# CD630_30150 (PTS system, mannose-specfic IIA component) in Clostridioides difficile

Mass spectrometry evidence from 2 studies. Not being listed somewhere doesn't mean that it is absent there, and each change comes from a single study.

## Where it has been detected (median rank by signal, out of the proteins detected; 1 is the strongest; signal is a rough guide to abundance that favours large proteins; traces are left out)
- cultured cells: rank 700 of 1700 (2 studies, 460 to 930)
- cultured cells (Clostridioides difficile with Agathobacter rectalis): rank 770 of 1700 (1 study)

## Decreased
- co-culture with Agathobacter rectalis vs mono-culture [Clostridioides difficile 630 grown anaerobically in mGAM medium]: 2.1× (n=4)